## Venom proteome of the western green mamba (Dendroaspis viridis)

Lyophilized venom pooled from several western green mambas was digested with trypsin and analysed by label-free LC-MS/MS against all snake protein sequences in UniProt, so some toxins carry names of entries first described in other mamba species. Mamba venoms combine three-finger neurotoxins that block nicotinic acetylcholine receptors with Kunitz-type dendrotoxins that block potassium channels.

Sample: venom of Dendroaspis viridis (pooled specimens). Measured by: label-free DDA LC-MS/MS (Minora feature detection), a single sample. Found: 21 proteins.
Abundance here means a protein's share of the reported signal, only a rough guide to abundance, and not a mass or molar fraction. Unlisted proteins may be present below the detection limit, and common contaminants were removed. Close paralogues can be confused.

Alpha-elapitoxin-Djk2a (P01393); 22%
Short neurotoxin 1 (P01417); 20%
Toxin 4.9.6 (P01405); 19%
Kunitz-type serine protease inhibitor homolog dendrotoxin I (P00979); 7.2%
Toxin S5C10 (P01419); 5.5%
Dendroaspin (P28375); 4.7%
Kunitz-type serine protease inhibitor homolog dendrotoxin K (P00981); 2.8%
Synergistic-type venom protein S2C4 (P01407); 2.8%
Kunitz-type serine protease inhibitor homolog delta-dendrotoxin (P00982); 2.5%
Toxin S5C4 (P01406); 2.2%
Alpha-elapitoxin-Dv2a (P01395); 2%
Toxin S6C6 (P25682); 1.9%
Toxin MIT1 (P25687); 1%
Synergistic-type venom protein C8S2, chain 1 (P01410); 0.6%
Toxin S4C8 (P25683); 0.27%
Calciseptin (P22947); 0.24%
Mambaquaretin-1 (A0A1Z0YU59); 0.19%
Mambalgin-3 (C0HJB0); 0.19%
Muscarinic toxin 3 (P81031); 0.055%
Short neurotoxin 1 (P01418); 0.044%
Muscarinic toxin 2 (P60237); 0.024%

Three-finger alpha-neurotoxins lead, with dendrotoxins at a few percent each. Dendroaspin, an RGD-containing three-finger protein that blocks platelet integrins, is also present.